## cis-3,4-Methyleneheptanoic acid

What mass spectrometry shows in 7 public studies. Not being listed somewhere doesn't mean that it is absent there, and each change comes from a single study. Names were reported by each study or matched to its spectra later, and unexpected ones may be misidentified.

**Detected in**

* blood plasma (Homo sapiens) — 5 studies
* cerebrospinal fluid (Homo sapiens) — 1 study
* blood plasma (Rattus norvegicus) — 1 study